== Rattus norvegicus BCL11 transcription factor B (Bcl11b) ==

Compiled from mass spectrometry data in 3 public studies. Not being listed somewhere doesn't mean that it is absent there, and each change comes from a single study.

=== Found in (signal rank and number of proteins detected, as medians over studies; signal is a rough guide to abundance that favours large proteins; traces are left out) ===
* thymus | #710 of 3800 (1 study)
* nucleus accumbens | #1200 of 4600 (1 study)

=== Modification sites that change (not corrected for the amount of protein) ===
* S420 phosphorylation (H9N1L3): hyperosmotic stress vs untreated, in differentiated rat L6 myotubes: 3.1x lower (n=3)
* S423 and/or S424 phosphorylation (H9N1L3): DNP vs untreated, in differentiated rat L6 myotubes: 1.7x lower (n=4)
* S423 and/or S424 phosphorylation (H9N1L3): hyperosmotic stress vs untreated, in differentiated rat L6 myotubes: 2.1x lower (n=3)